== Ribc2 RIB43A-like with coiled-coils protein 2 in Mus musculus [Q9D4Q1] ==

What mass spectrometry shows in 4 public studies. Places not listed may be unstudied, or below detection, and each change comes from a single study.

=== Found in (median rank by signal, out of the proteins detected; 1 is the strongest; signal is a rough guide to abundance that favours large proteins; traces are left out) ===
• sperm [#1100 of 4600 (2 studies, 580 to 1700)]
• femur [#2100 of 6200 (1 study)]
• pelvis [#2200 of 6100 (1 study)]
• forearm bone [#2300 of 6400 (1 study)]
• cortical GFP-negative cells [#2200 of 3200 (1 study)]
• calvaria [#3100 of 4600 (1 study)]